# zgc:158660 (Sidoreflexin), Danio rerio

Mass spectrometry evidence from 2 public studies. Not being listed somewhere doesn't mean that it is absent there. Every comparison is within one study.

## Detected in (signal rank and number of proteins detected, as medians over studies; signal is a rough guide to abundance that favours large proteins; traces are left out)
- telencephalon  no. 170 of 700 (1 study)
- tectum and habenula  no. 180 of 720 (1 study)
- medulla oblongata  no. 230 of 580 (1 study)
- embryo  no. 850 of 7700 (1 study)